**Toxoplasma gondii putative DNA mismatch repair protein MSH6-1 (TGGT1_290640)**

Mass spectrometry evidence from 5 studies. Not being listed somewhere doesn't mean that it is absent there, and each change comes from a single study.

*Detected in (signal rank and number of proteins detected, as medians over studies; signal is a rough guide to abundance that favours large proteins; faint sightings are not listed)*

tachyzoites  no. 970 of 4400 (3 studies, 560 to 1100)
cultured cells  no. 1000 of 2600 (1 study)

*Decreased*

Toxoplasma gondii GT1 tachyzoites purified from infected human foreskin fibroblast cultures | iron depletion (deferoxamine) vs control | 2.3-fold (n=3)
Toxoplasma gondii tachyzoites (RH dKU80 background) complemented with TgPRO, grown in human fibroblasts and isolated | 1% oxygen vs 21% oxygen, in parasites with wild-type TgPRO | 1.8-fold (n=3)
Toxoplasma gondii tachyzoites (RH dKU80 background) complemented with TgPRO, grown in human fibroblasts and isolated | 1% oxygen vs 21% oxygen, in parasites with RNA-binding-deficient TgPRO mutant | 1.7-fold (n=3)